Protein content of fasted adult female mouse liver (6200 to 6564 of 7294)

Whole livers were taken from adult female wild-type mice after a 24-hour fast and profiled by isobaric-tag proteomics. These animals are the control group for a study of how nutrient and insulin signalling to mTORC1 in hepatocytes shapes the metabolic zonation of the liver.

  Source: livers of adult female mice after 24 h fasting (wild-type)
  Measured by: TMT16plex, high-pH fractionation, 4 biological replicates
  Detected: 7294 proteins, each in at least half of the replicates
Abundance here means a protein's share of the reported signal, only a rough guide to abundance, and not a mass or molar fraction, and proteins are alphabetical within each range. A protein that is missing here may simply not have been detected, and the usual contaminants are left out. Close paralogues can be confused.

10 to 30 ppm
gene name	name
2200002D01Rik	RIKEN cDNA 2200002D01 gene
Abca7	ATP-binding cassette sub-family A member 7
Abhd17b	Alpha/beta hydrolase domain-containing protein 17B
Aldh1a2	Retinal dehydrogenase 2
Alg3	Dol-P-Man:Man(5)GlcNAc(2)-PP-Dol alpha-1,3-mannosyltransferase
Angel2	Protein angel homolog 2
Ankrd40	Ankyrin repeat domain-containing protein 40
Ap4m1	AP-4 complex subunit mu-1
Aqp8	Aquaporin-8
Art4	Ecto-ADP-ribosyltransferase 4
Atm	Serine-protein kinase ATM
Avpi1	Arginine vasopressin-induced protein 1
Bcar1/Nedd9	Breast cancer anti-estrogen resistance protein 1
Carmil2	Capping protein, Arp2/3 and myosin-I linker protein 2
Ccnh	Cyclin-H
Cct6b	T-complex protein 1 subunit zeta-2
Cd2bp2	CD2 antigen cytoplasmic tail-binding protein 2
Cdh13	Cadherin-13
Cdk20	Cyclin-dependent kinase 20
Chd1l	Chromodomain-helicase-DNA-binding protein 1-like
Clic5	Chloride intracellular channel protein 5
Cmc2	COX assembly mitochondrial protein 2 homolog
Cmtm6	CKLF-like MARVEL transmembrane domain-containing protein 6
Coa3	Cytochrome c oxidase assembly factor 3 homolog, mitochondrial
Coro2b	Coronin-2B
Crtc2	CREB-regulated transcription coactivator 2
Cry1	Cryptochrome-1
Ctsw	Cathepsin W
Cyfip2	Cytoplasmic FMR1-interacting protein 2
Dgkd	Diacylglycerol kinase delta
Dnajc28	DnaJ homolog subfamily C member 28
Dolk	Dolichol kinase
Dph1	2-(3-amino-3-carboxypropyl)histidine synthase subunit 1
Eif1ad	Probable RNA-binding protein EIF1AD
Eno3	Beta-enolase
Erc2	ERC protein 2
Fgfr1op2	FGFR1 oncogene partner 2 homolog
Fgfr4	Fibroblast growth factor receptor 4
Flcn	Folliculin
Fmnl1	Formin-like protein 1
Fyb2	FYN-binding protein 2
Fyn	Tyrosine-protein kinase Fyn
Gbp5	Guanylate-binding protein 5
Gfod2	Glucose-fructose oxidoreductase domain-containing protein 2
Gngt2	Guanine nucleotide-binding protein G(I)/G(S)/G(O) subunit gamma-T2
Hist1h2af	Histone H2A type 1-F
Hps3	BLOC-2 complex member HPS3
Hps4	BLOC-3 complex member HPS4
Hscb	Iron-sulfur cluster co-chaperone protein HscB
Ifrd2	Interferon-related developmental regulator 2
Ift140	Intraflagellar transport protein 140 homolog
Ighmbp2	DNA-binding protein SMUBP-2
Ighv1-43	Immunoglobulin heavy variable V1-43
Inhbe	Inhibin beta E chain
Ints2	Integrator complex subunit 2
Itga8	Integrin alpha-8
Itgb6	Integrin beta-6
Krit1	Krev interaction trapped protein 1
Leprot	Leptin receptor gene-related protein
Lrch3	DISP complex protein LRCH3
Lsm1	U6 snRNA-associated Sm-like protein LSm1
Lurap1l	Leucine rich adaptor protein 1-like
Map3k11	Mitogen-activated protein kinase kinase kinase 11
Mb21d2	Nucleotidyltransferase MB21D2
Mcrip2	MAPK regulated corepressor interacting protein 2
Mettl5	rRNA N(6)-adenosine-methyltransferase METTL5
Mettl9	Protein-L-histidine N-pros-methyltransferase
Mga	MAX gene-associated protein
Mlf2	Myeloid leukemia factor 2
Mmp8	Neutrophil collagenase
Mrpl35	Large ribosomal subunit protein bL35m
Myo10	Unconventional myosin-X
Ninj1	Ninjurin-1
Nol9	Polynucleotide 5'-hydroxyl-kinase NOL9
Npm3	Nucleoplasmin-3
Oaf	Out at first protein homolog
Oas3	2'-5'-oligoadenylate synthase 3
Obscn	Obscurin
Pabir1	P2R1A-PPP2R2A-interacting phosphatase regulator 1
Pacs2	Phosphofurin acidic cluster sorting protein 2
Pag1	Phosphoprotein associated with glycosphingolipid-enriched microdomains 1
Paxip1	PAX-interacting protein 1
Phf21a	PHD finger protein 21A
Pigw	Glucosaminyl-phosphatidylinositol-acyltransferase PIGW
Plce1	1-phosphatidylinositol 4,5-bisphosphate phosphodiesterase epsilon-1
Pogz	Pogo transposable element with ZNF domain
Polr3c	DNA-directed RNA polymerase III subunit RPC3
Pphln1	Periphilin-1
Ppp1r14a	Protein phosphatase 1 regulatory subunit 14A
Ppp2cb	Serine/threonine-protein phosphatase 2A catalytic subunit beta isoform
Prkce	Protein kinase C epsilon type
Proser2	Proline and serine-rich protein 2
R3hcc1	R3H and coiled-coil domain-containing protein 1
Raet1d	Retinoic acid early-inducible protein 1-delta
Ralgps2	Ras-specific guanine nucleotide-releasing factor RalGPS2
Rapgef2	Rap guanine nucleotide exchange factor 2
Retreg2	Reticulophagy regulator 2
Rgp1	RAB6A-GEF complex partner protein 2
Rhbdd1	Rhomboid-related protein 4
Rhob	Rho-related GTP-binding protein RhoB
RO60	RNA-binding protein Ro60
Rtp3	Receptor-transporting protein 3
Rtp4	Receptor-transporting protein 4
S100a4	Protein S100-A4
Sap130	Histone deacetylase complex subunit SAP130
Slc30a5	Proton-coupled zinc antiporter SLC30A5
Sp110	Sp110 nuclear body protein
Srcap	Snf2-related CREBBP activator protein
Stard3	StAR-related lipid transfer protein 3
Suz12	Polycomb protein Suz12
Taf2	Transcription initiation factor TFIID subunit 2
Tbxas1	Thromboxane-A synthase
Tfe3	Transcription factor E3
Tmem115	Transmembrane protein 115
Tmem86b	Lysoplasmalogenase TMEM86B
Tpd52l1	Tumor protein D53
Trim24	Transcription intermediary factor 1-alpha
Trmt61a	tRNA (adenine(58)-N(1))-methyltransferase catalytic subunit TRMT61A
Ttc19	Tetratricopeptide repeat protein 19, mitochondrial
Whr1	Winged helix repair factor 1
Wwc1	Protein KIBRA
Wwc2	Protein WWC2
Xpo6	Exportin-6
Ypel5	Protein yippee-like 5
Zc3h8	Zinc finger CCCH domain-containing protein 8
Znf655	Zinc finger protein 655
Zwint	Outer kinetochore KNL1 complex subunit ZWINT

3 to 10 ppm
gene	description
Acbd6	Acyl-CoA-binding domain-containing protein 6
Adam9	Disintegrin and metalloproteinase domain-containing protein 9
Adipor2	Adiponectin receptor protein 2
Adissp	Adipose-secreted signaling protein
Agap3	Arf-GAP with GTPase, ANK repeat and PH domain-containing protein 3
Akap11	A kinase anchor protein 11
Aldh18a1	Delta-1-pyrroline-5-carboxylate synthase
Aoc3	Amine oxidase [copper-containing] 3
Ap1ar	AP1AR
Ap5b1	AP-5 complex subunit beta-1
Aplf	Aprataxin and PNK-like factor
Aplp2	Amyloid beta precursor like protein 2
Apobr	Apolipoprotein B receptor
Aqp9	Aquaporin-9
Arsk	Arylsulfatase K
Atp7a	Copper-transporting ATPase 1
Atxn1	Ataxin-1
Bacc1	BPTF-associated chromatin complex component 1
Brd7	Bromodomain-containing protein 7
Btk	Tyrosine-protein kinase BTK
Bud23	18S rRNA (guanine-N(7))-methyltransferase
C1qa	Complement C1q subcomponent subunit A
C7	Complement component C7
Cand2	Cullin-associated NEDD8-dissociated protein 2
Capn5	Calpain-5
Casc3	Protein CASC3
Ccdc167	Coiled-coil domain-containing protein 167
Ccdc28a	Coiled-coil domain containing 28A
Cd177	CD177 antigen
Cd22	B-cell receptor CD22
Cdan1	Codanin-1
Cdc42bpg	Serine/threonine-protein kinase MRCK gamma
Cdk8/Cdk19	Cyclin-dependent kinase 8
Cfhr2	Complement factor H-related 2
Chchd10	Coiled-coil-helix-coiled-coil-helix domain containing 10
Chd2	Chromodomain-helicase-DNA-binding protein 2
Chia	Acidic mammalian chitinase
Clcn2	Chloride channel protein 2
Clec1b	C-type lectin domain family 1 member B
Cmss1	Protein CMSS1
Cmtm4	CKLF-like MARVEL transmembrane domain-containing protein 4
Col5a2	Collagen alpha-2(V) chain
Cox16	Cytochrome c oxidase assembly protein COX16 homolog, mitochondrial
Csf1r	Macrophage colony-stimulating factor 1 receptor
Custos	Protein CUSTOS
Cyp26a1	Cytochrome P450 26A1
Dapk3	Death-associated protein kinase 3
Daxx	Death domain-associated protein 6
Dcaf7	DDB1- and CUL4-associated factor 7
Dennd4b	DENN domain-containing protein 4B
Depdc5	GATOR1 complex protein DEPDC5
Dhx35	Probable ATP-dependent RNA helicase DHX35
Dnaaf5	Dynein axonemal assembly factor 5
Dnajc15	DnaJ homolog subfamily C member 15
Dock10	Dedicator of cytokinesis protein 10
Dok1	Docking protein 1
Dusp12	Dual specificity protein phosphatase 12
Dxo	Decapping and exoribonuclease protein
Dynll1	Dynein light chain 1, cytoplasmic
Efcab3	EF-hand calcium-binding domain-containing protein 3
Ehmt1	Histone-lysine N-methyltransferase EHMT1
Ercc5	DNA excision repair protein ERCC-5
Ess2	Splicing factor ESS-2 homolog
Exd2	Exonuclease 3'-5' domain-containing protein 2
Extl3	Exostosin-like 3
Fam13a	Protein FAM13A
Fam3a	Protein FAM3A
Fblim1	Filamin-binding LIM protein 1
Fbxo9	F-box only protein 9
Fbxw9	F-box/WD repeat-containing protein 9
Fzd7/Fzd2	Frizzled-7
Fzd8	Frizzled-8
Gimd1	GTPase IMAP family member GIMD1
Glipr2	Golgi-associated plant pathogenesis-related protein 1
Gm14406	Predicted gene 14406
Gng2	Guanine nucleotide-binding protein G(I)/G(S)/G(O) subunit gamma-2
Gpihbp1	Glycosylphosphatidylinositol-anchored high density lipoprotein-binding protein 1
Gpr107	Protein GPR107
Gramd4	GRAM domain-containing protein 4
Gsta2	Glutathione S-transferase A2
Gtpbp8	GTP-binding protein 8
Hdac11	Histone deacetylase 11
Herc6	E3 ISG15--protein ligase Herc6
Hgf	Hepatocyte growth factor
Hid1	Protein HID1
Ift22	Intraflagellar transport protein 22 homolog
Ift25	Intraflagellar transport protein 25 homolog
Igkv9-124	Immunoglobulin kappa chain variable 9-124
Isg20l2	Interferon-stimulated 20 kDa exonuclease-like 2
Kdm5c/Kdm5d	Lysine-specific demethylase 5C
Khnyn	Protein KHNYN
Lin54	Protein lin-54 homolog
Lins1	Protein Lines homolog 1
Lmcd1	LIM and cysteine-rich domains protein 1
Lpar6	Lysophosphatidic acid receptor 6
Lpcat1	Lysophosphatidylcholine acyltransferase 1
Lpcat2	Lysophosphatidylcholine acyltransferase 2
Lrrc58	Leucine-rich repeat-containing protein 58
Marchf6	E3 ubiquitin-protein ligase MARCHF6
Marco	Macrophage receptor MARCO
Mars2	Methionine--tRNA ligase, mitochondrial
Mblac1	Metallo-beta-lactamase domain-containing protein 1
Meaf6	Chromatin modification-related protein MEAF6
Meak7	MTOR-associated protein MEAK7
Med15	Mediator of RNA polymerase II transcription subunit 15
Mettl3	N(6)-adenosine-methyltransferase catalytic subunit METTL3
Mical1	[F-actin]-monooxygenase MICAL1
Mob2	MOB kinase activator 2
Mon1b	Vacuolar fusion protein MON1 homolog B
Mrpl32	Large ribosomal subunit protein bL32m
Mt-Cyb	Cytochrome b
Mtpn	Myotrophin
Narf	Nuclear prelamin A recognition factor
Ncdn	Neurochondrin
Ndel1	Nuclear distribution protein nudE-like 1
Nek6	Serine/threonine-protein kinase Nek6
Neu3	Sialidase-3
Nf2	Merlin
Nlrp6	NACHT, LRR and PYD domains-containing protein 6
Nmrk1	Nicotinamide riboside kinase 1
Nr1h3	Oxysterols receptor LXR-alpha
Nrm	Nurim
Oasl2	2'-5'-oligoadenylate synthase-like protein 2
Ogfod2	2-oxoglutarate and iron-dependent oxygenase domain-containing protein 2
Onecut3/Onecut2	One cut domain family member 3
Orm2	Alpha-1-acid glycoprotein 2
Osbpl3	Oxysterol-binding protein-related protein 3
Pcbp3	Poly(rC)-binding protein 3
Pcnx3	Pecanex-like protein 3
Pfn2	Profilin-2
Phf14	PHD finger protein 14
Phldb1	Pleckstrin homology-like domain family B member 1
Pkp3	Plakophilin-3
Pla2g4a	Cytosolic phospholipase A2
Plcb4	Phosphoinositide phospholipase C
Plxna1	Plexin-A1
Plxna2	Plexin-A2
Plxnd1	Plexin-D1
Poglut2	Protein O-glucosyltransferase 2
Pold2	DNA polymerase delta subunit 2
Polr1b	DNA-directed RNA polymerase I subunit RPA2
Polr2j	DNA-directed RNA polymerase II subunit RPB11
Ppcdc	Phosphopantothenoylcysteine decarboxylase
Ppp3r1	Calcineurin subunit B type 1
Praf2	PRA1 family protein 2
Prelid3b	PRELI domain containing protein 3B
Prpf18	Pre-mRNA-splicing factor 18
Prtn3	Myeloblastin
Prxl2c	Peroxiredoxin-like 2C
Psmg4	Proteasome assembly chaperone 4
Ptk7	Inactive tyrosine-protein kinase 7
Pyurf	Protein preY, mitochondrial
R3hdm4	R3H domain-containing protein 4
Rab2b	Ras-related protein Rab-2B
Rab33b	Ras-related protein Rab-33B
Rabac1	Prenylated Rab acceptor protein 1
Rasa4	Ras GTPase-activating protein 4
Rassf2	Ras association domain-containing protein 2
Rbfa	Putative ribosome-binding factor A, mitochondrial
Rbm19	Probable RNA-binding protein 19
Rbmx2	RNA-binding motif protein, X-linked 2
Rev3l	DNA polymerase zeta catalytic subunit
Rfc4	Replication factor C subunit 4
Rfc5	Replication factor C subunit 5
Ring1	E3 ubiquitin-protein ligase RING1
Rnf135	E3 ubiquitin-protein ligase RNF135
Rnf185	E3 ubiquitin-protein ligase RNF185
Rogdi	Protein rogdi homolog
Rpap2	Putative RNA polymerase II subunit B1 CTD phosphatase Rpap2
Rps6kb1	Ribosomal protein S6 kinase beta-1
Rps6kc1	Ribosomal protein S6 kinase delta-1
Rrp1b	Ribosomal RNA processing protein 1 homolog B
Rtn2	Reticulon-2
Rufy2	RUN and FYVE domain-containing protein 2
Scarf2	Scavenger receptor class F member 2
Sdhaf1	Succinate dehydrogenase assembly factor 1, mitochondrial
Sec14l1	SEC14-like protein 1
Sec22a	Vesicle-trafficking protein SEC22a
Sesn2	Sestrin-2
Sesn3	Sestrin-3
Sh3bp5	SH3 domain-binding protein 5
Slc17a2	Sodium-dependent phosphate transport protein 3
Slc25a33/Slc25a36	Solute carrier family 25 member 33
Slc25a37	Mitoferrin-1
Slc25a40	Mitochondrial glutathione transporter SLC25A40
Slc2a1	Solute carrier family 2, facilitated glucose transporter member 1
Slc2a8	Solute carrier family 2, facilitated glucose transporter member 8
Slc43a2	Large neutral amino acids transporter small subunit 4
Slc9a9	Sodium/hydrogen exchanger 9
Smad1/Smad9/Smad5	Mothers against decapentaplegic homolog 1
Smarcd1	SWI/SNF-related matrix-associated actin-dependent regulator of chromatin subfamily D member 1
Smc6	Structural maintenance of chromosomes protein 6
Sncg	Gamma-synuclein
Snrpf	Small nuclear ribonucleoprotein F
Snx10	Sorting nexin-10
Spon1	Spondin-1
Sppl2a	Signal peptide peptidase-like 2A
Spsb2	SPRY domain-containing SOCS box protein 2
Stard3nl	STARD3 N-terminal-like protein
Sting1	Stimulator of interferon genes protein
Stn1	CST complex subunit STN1
Ston1	Stonin-1
Stxbp5	Syntaxin-binding protein 5
Suds3	Sin3 histone deacetylase corepressor complex component SDS3
Sult2a3	Sulfotransferase
Taf8	Transcription initiation factor TFIID subunit 8
Tbc1d1	TBC1 domain family member 1
Tcaf2	TRPM8 channel-associated factor 2
Terf2ip	Telomeric repeat-binding factor 2-interacting protein 1
Them6	Protein THEM6
Thy1	Thy-1 membrane glycoprotein
Tmem243	Transmembrane protein 243, mitochondrial
Tmem245	Transmembrane protein 245
Trim65	E3 ubiquitin-protein ligase TRIM65
Trip6	Thyroid receptor-interacting protein 6
Trit1	tRNA dimethylallyltransferase
Trpc4ap	Short transient receptor potential channel 4-associated protein
Trpm7	Transient receptor potential cation channel subfamily M member 7
Ttc4	Tetratricopeptide repeat protein 4
Ttc5	Tetratricopeptide repeat protein 5
Ttc7b	Tetratricopeptide repeat protein 7B
Tubgcp6	Gamma-tubulin complex component 6
Txnl4b	Thioredoxin-like protein 4B
Ube3b	Ubiquitin-protein ligase E3B
Ugt1a7	UDP-glucuronosyltransferase 1A7
Usb1	U6 snRNA phosphodiesterase 1
Usp38	Ubiquitin carboxyl-terminal hydrolase 38
Usp46/Usp12	Ubiquitin carboxyl-terminal hydrolase 46
Vhl	von Hippel-Lindau disease tumor suppressor
Wdr45	WD repeat domain phosphoinositide-interacting protein 4
Wipf3	WAS/WASL-interacting protein family member 3
Wiz	Protein Wiz
Yif1b	Protein YIF1B
Zfyve9	Zinc finger FYVE domain-containing protein
Zkscan3	Zinc finger protein with KRAB and SCAN domains 3
Zmym2	Zinc finger MYM-type protein 2
Znf148	Zinc finger protein 148
Znrd2	Protein ZNRD2